== Mus musculus Protein DEK (Dek) (entries 1 to 224 of 448) ==

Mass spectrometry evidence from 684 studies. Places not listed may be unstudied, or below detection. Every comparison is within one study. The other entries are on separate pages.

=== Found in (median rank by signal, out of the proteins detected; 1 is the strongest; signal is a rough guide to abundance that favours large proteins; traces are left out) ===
- B cells | #170 of 6000 (3 studies, 160 to 950)
- spleen B cells | #180 of 5900 (2 studies, 150 to 210)
- bone marrow pro/pre-B cells | #160 of 4200 (1 study)
- activated splenocytes | #190 of 5000 (1 study)
- inhibitory forebrain neurons | #160 of 3800 (1 study)
- bone marrow inflammatory monocytes | #260 of 6700 (1 study)
- lymph node T cells | #280 of 7000 (1 study)
- naive CD8+ T cells | #240 of 4700 (2 studies, 220 to 270)
- rod photoreceptors | #130 of 1100 (1 study)
- thymus | #360 of 7900 (2 studies, 290 to 440)
- lineage-negative bone marrow cells | #260 of 4000 (1 study)
- CD4+ T cells | #320 of 6100 (9 studies, middle half 280 to 360)
- CGR8 cells | #340 of 6000 (1 study)
- bone marrow monocytes | #280 of 4100 (1 study)
- activated B cells | #390 of 7800 (2 studies, 360 to 420)
- blood basophils | #280 of 3700 (1 study)
- blood progenitor cells | #440 of 8300 (1 study)
- spleen T cells | #280 of 3300 (1 study)
- liver sinusoidal endothelial cells | #390 of 6500 (1 study)
- kidney glomerulus | #470 of 8800 (1 study)
- peritoneal mast cells | #370 of 4700 (1 study)
- T-cell blasts | #350 of 4100 (1 study)
- BMA3.1A7 cells | #400 of 5500 (1 study)
- neural retina | #430 of 6200 (2 studies, 410 to 450)
- bone marrow neutrophils | #340 of 3700 (4 studies, 210 to 440)
- T cells | #390 of 5100 (4 studies, 310 to 580)
- hepatoma cells | #510 of 8600 (1 study)
- spinal cord neural stem cells | #410 of 5400 (1 study)
- CD8+ T cells | #450 of 6500 (15 studies, middle half 420 to 610)
- pluripotent stem cells | #470 of 7000 (1 study)
- fetal liver HSPCs | #350 of 3800 (1 study)
- leukemia stem cells | #450 of 6100 (2 studies, 410 to 480)
- neocortex | #430 of 5100 (1 study)
- MEF cells | #430 of 5100 (1 study)
- anterior presomitic mesoderm | #530 of 7500 (1 study)
- marginal zone B cells | #430 of 4900 (1 study)
- lung neutrophils | #390 of 4000 (2 studies, 350 to 430)
- pancreatic cancer cells | #520 of 7100 (1 study)
- splenic marginal zone B cells | #430 of 4900 (1 study)
- somites | #530 of 7500 (1 study)
- naive CD4+ T cells | #370 of 3500 (4 studies, 280 to 520)
- cortical projection neurons | #240 of 1400 (1 study)
- cancer-associated fibroblasts | #470 of 5500 (1 study)
- induced regulatory T cells | #390 of 3800 (1 study)
- posterior presomitic mesoderm | #550 of 7400 (1 study)
- γδT17 cells | #500 of 6100 (1 study)
- pre-B cells | #360 of 3000 (2 studies, 230 to 490)
- activated CD4+ T cells | #450 of 4600 (2 studies, 290 to 610)
- preMegE bone marrow progenitors | #430 of 4200 (1 study)
- spleen | #530 of 6300 (12 studies, middle half 400 to 700)
- spinal cord macrophages | #620 of 8400 (1 study)
- natural killer cells | #470 of 4600 (2 studies, 340 to 590)
- cone photoreceptors | #230 of 1100 (1 study)
- cytotoxic T cells | #580 of 6600 (5 studies, 530 to 880)
- microglia | #550 of 6000 (9 studies, middle half 290 to 620)
- lung adenocarcinoma cells | #530 of 5500 (1 study)
- Th17 cells | #490 of 4600 (2 studies, 300 to 680)
- retina | #400 of 3000 (16 studies, middle half 320 to 600)
- head | #550 of 5800 (1 study)
- peritoneal exudate cells | #500 of 4700 (1 study)
- pelvis | #570 of 6100 (1 study)
- hematopoietic stem cells | #290 of 1500 (3 studies, 250 to 420)
- Th2 cells | #640 of 7200 (2 studies, 470 to 820)
- spermatocytes | #640 of 7000 (1 study)
- cardiac outflow tract | #620 of 6200 (1 study)
- IMG microglial cells | #690 of 7700 (2 studies, 680 to 690)
- neural progenitor cells | #380 of 2400 (3 studies, 330 to 840)
- cortical GFP-negative cells | #500 of 3900 (2 studies)
- MutuDC cells | #640 of 6400 (1 study)
- hematopoietic progenitor cells | #650 of 6600 (1 study)
- mIMCD-3 cells | #580 of 5100 (2 studies, 520 to 630)
- J774A.1 cells | #620 of 5900 (1 study)
- preCFU-E bone marrow progenitors | #540 of 4400 (1 study)
- Neuro-2a cells | #690 of 6900 (3 studies, 580 to 760)
- RAW264.7 cells (Mus musculus with Streptococcus suis) | #440 of 2800 (1 study)
- E0771 cells | #650 of 6000 (1 study)
- glomeruli | #830 of 9700 (1 study)
- RAW264.7 cells | #590 of 4900 (5 studies, 440 to 610)
- muscle stem cells | #650 of 5900 (2 studies, 410 to 890)
- skin fibroblasts | #630 of 5400 (1 study)
- glomerular endothelial cells | #550 of 4000 (1 study)
- bone marrow stromal cells | #250 of 800 (1 study)
- femur | #700 of 6200 (1 study)
- embryo head | #760 of 7400 (1 study)
- spinal cord stem cell cultures | #620 of 4900 (1 study)
- LM3 cells | #680 of 5800 (1 study)
- pancreatic epithelial cells | #660 of 5400 (1 study)
- forebrain | #780 of 7600 (1 study)
- B16-F10 cells | #780 of 7400 (1 study)
- gastruloids | #640 of 5000 (1 study)
- embryonic stem cells | #660 of 4900 (26 studies, middle half 530 to 760)
- glomerulus | #680 of 5100 (4 studies, 440 to 830)
- AML cells | #710 of 5600 (1 study)
- LLC cells | #710 of 5500 (1 study)
- forebrain excitatory neurons | #650 of 4700 (1 study)
- splenic CD4+ T cells | #400 of 1700 (1 study)
- RIL-175 cells | #430 of 1900 (1 study)
- colon epithelium (Mus musculus with Citrobacter rodentium) | #800 of 6300 (1 study)
- intestinal epithelial cells | #860 of 7300 (1 study)
- colon (Mus musculus with Citrobacter rodentium) | #700 of 4700 (1 study)
- forearm bone | #810 of 6400 (1 study)
- B16 cells | #760 of 5600 (1 study)
- orthotopic ovarian tumor | #310 of 930 (1 study)
- fibroblasts | #830 of 6400 (2 studies, 610 to 1000)
- CT26 cells | #480 of 2100 (1 study)
- MH22a cells | #830 of 6300 (1 study)
- spermatogonia | #810 of 5900 (2 studies, 510 to 1100)
- KP-1 cells | #640 of 3600 (1 study)
- bone marrow | #710 of 4400 (4 studies, 420 to 940)
- intestinal organoids | #720 of 4600 (3 studies, 520 to 940)
- Ba/F3 cells | #760 of 4900 (3 studies, 640 to 920)
- ovary | #910 of 6900 (2 studies, 620 to 1200)
- Hoxb8 progenitor cells | #760 of 4800 (1 study)
- kidney medullary cells | #710 of 4200 (1 study)
- immortalized bone marrow-derived macrophages | #730 of 4400 (5 studies, 620 to 1100)
- N9 microglia | #880 of 6300 (1 study)
- embryonic cerebral cortex | #880 of 6200 (2 studies, 820 to 940)
- cultured microglia | #960 of 7000 (1 study)
- CLU177 cells | #740 of 4100 (1 study)
- neuroblastoma tumor | #1100 of 8200 (2 studies, 560 to 1600)
- mesangial cells | #700 of 3500 (1 study)
- peritoneal macrophages | #970 of 6800 (1 study)
- BV-2 cells | #930 of 6000 (5 studies, 480 to 1500)
- large intestine | #1000 of 7300 (1 study)
- liver endothelial cells | #780 of 4100 (1 study)
- activated T cells | #580 of 2300 (1 study)
- Hoxb8-derived neutrophils | #770 of 3900 (1 study)
- NSC-34 cells | #980 of 6300 (1 study)
- bEnd.3 cells | #900 of 5300 (2 studies, 780 to 1000)
- Hepa 1-6 cells | #970 of 6100 (2 studies, 560 to 1400)
- mammary tumor cells | #650 of 2800 (2 studies, 550 to 750)
- neural stem cells | #800 of 4000 (3 studies, 750 to 1000)
- blood myeloid cells | #990 of 6000 (1 study)
- lung fibroblasts | #1100 of 7100 (1 study)
- alveolar type 2 cells | #800 of 3700 (1 study)
- preosteoclasts | #970 of 5600 (1 study)
- dorsal root ganglion macrophages | #570 of 1900 (1 study)
- splenic red pulp macrophages | #1100 of 6400 (1 study)
- liver-recruited macrophages | #900 of 4600 (1 study)
- AML12 cells | #860 of 4100 (3 studies, 720 to 960)
- lung tumor | #950 of 5000 (2 studies, 250 to 1700)
- LSK hematopoietic stem and progenitor cells | #530 of 1500 (1 study)
- brain endothelial cells | #890 of 4300 (5 studies, 130 to 1500)
- KPK cells | #840 of 3700 (1 study)
- Hoxb8-derived macrophages | #1000 of 5100 (2 studies, 710 to 1300)
- Renca cells | #430 of 920 (1 study)
- intestine | #1300 of 7600 (3 studies, 550 to 1300)
- calvaria | #970 of 4600 (1 study)
- NCU10K cells | #860 of 3600 (1 study)
- cortical neurons | #1100 of 5500 (7 studies, 630 to 2100)
- embryonic fibroblasts | #1000 of 4800 (26 studies, middle half 760 to 1300)
- Pfa1 cells | #940 of 4100 (1 study)
- NIH-3T3 cells | #1000 of 4600 (8 studies, middle half 810 to 1400)
- cortical thymic epithelial cells | #810 of 2900 (1 study)
- mast cells | #1200 of 6600 (1 study)
- synovial fluid | #670 of 2000 (1 study)
- small cell lung cancer cells | #1100 of 5700 (1 study)
- lung | #1100 of 5700 (19 studies, middle half 970 to 1400)
- immortalized macrophages | #900 of 3400 (2 studies, 770 to 1000)
- EpH4 cells | #660 of 1800 (1 study)
- paw skin | #1300 of 6900 (2 studies, 1200 to 1400)
- jejunum | #1200 of 5400 (3 studies, 800 to 2600)
- macrophages | #1200 of 5500 (2 studies, 580 to 1800)
- Hoxb8-FL cells | #820 of 2600 (1 study)
- C2C12 cells | #1300 of 6100 (2 studies, 1100 to 1400)
- stomach | #1400 of 7700 (3 studies, 1200 to 2000)
- lung tumor-derived cells | #710 of 1800 (1 study)
- nucleus pulposus | #1100 of 4300 (1 study)
- reprogrammed hepatocytes | #1100 of 3800 (1 study)
- primary myoblasts | #1200 of 5000 (2 studies, 610 to 1800)
- pancreatic cancer organoids | #1300 of 5100 (1 study)
- thoracic aorta | #1600 of 7900 (1 study)
- ML-1 cells | #1500 of 7000 (1 study)
- small intestine epithelium | #1200 of 4200 (2 studies, 860 to 1500)
- Pfa1 embryonic fibroblasts | #790 of 1900 (1 study)
- cortical cultures | #940 of 2700 (2 studies, 280 to 1600)
- podocytes | #1400 of 5500 (2 studies, 960 to 1700)
- tail tendon | #890 of 2300 (1 study)
- bone marrow-derived macrophages | #1300 of 5100 (11 studies, middle half 1000 to 1400)
- lens | #1000 of 3100 (2 studies, 1000 to 1100)
- diaphragm | #1500 of 6100 (1 study)
- dentate gyrus granule cell layer | #1200 of 3700 (1 study)
- ileum | #1200 of 3800 (2 studies, 1100 to 1300)
- distal colon | #1500 of 6000 (1 study)
- kidney abscess (Mus musculus with Staphylococcus aureus) | #890 of 2100 (1 study)
- Paneth cells | #1300 of 4600 (1 study)
- cortical neurons (Mus musculus with West Nile virus) | #1400 of 4800 (1 study)
- colon crypt stem cells | #780 of 1600 (1 study)
- tenocytes | #1600 of 6200 (1 study)
- gonadal white adipocytes | #1700 of 7600 (1 study)
- abscess interface (Mus musculus with Staphylococcus aureus) | #930 of 2200 (1 study)
- Paneth cells (Mus musculus with Salmonella enterica) | #1400 of 4600 (1 study)
- MPC3 cells | #1000 of 2500 (1 study)
- gonadal adipose tissue | #1600 of 6400 (1 study)
- cecal submucosal edema | #940 of 2100 (1 study)
- adipose tissue | #1700 of 6500 (1 study)
- muscle satellite cells | #1100 of 2700 (1 study)
- proximal colon | #1600 of 5900 (1 study)
- kidney | #1600 of 5800 (19 studies, middle half 1400 to 1900)
- cerebellum | #1300 of 3600 (11 studies, middle half 1100 to 1300)
- hepatocytes | #1700 of 6600 (3 studies, 670 to 2300)
- skin | #1100 of 2600 (4 studies, 1100 to 1300)
- primary neurons | #2100 of 9200 (1 study)
- 8-cell embryo | #1300 of 3900 (2 studies, 1200 to 1500)
- type II pneumocytes | #870 of 1600 (1 study)
- pancreatic islets | #1700 of 5900 (5 studies, 1000 to 1900)
- round spermatids | #1700 of 6100 (2 studies, 1600 to 1800)
- MIN6 cells | #1700 of 5600 (2 studies, 1100 to 2300)
- blastocyst | #1600 of 5100 (2 studies, 970 to 2200)
- GT1-7 cells | #1400 of 3700 (1 study)
- gastric epithelial cells | #1500 of 4400 (1 study)
- cortical cultures (Mus musculus with Human alphaherpesvirus 1) | #1400 of 4100 (1 study)
- astrocytes | #1900 of 6800 (2 studies, 1600 to 2100)
- colon epithelial cells | #1600 of 4700 (5 studies, 860 to 2200)
- monocytic MDSCs | #980 of 1900 (1 study)
- primary hepatocytes | #1600 of 4900 (2 studies, 1000 to 2200)
- bone marrow-derived dendritic cells | #1200 of 2900 (2 studies, 1000 to 1400)
- right ventricle | #1600 of 4900 (3 studies, 1500 to 2500)
- osteoclasts | #1400 of 3400 (1 study)
- cardiomyocytes | #1800 of 5800 (2 studies, 1600 to 1900)
- colon | #1400 of 3400 (11 studies, middle half 1300 to 1600)
- small intestine | #1800 of 6000 (2 studies, 1600 to 2100)
- late 2-cell embryo | #1700 of 5200 (2 studies, 1300 to 2200)
- kidney tubules | #1900 of 6100 (2 studies, 1500 to 2200)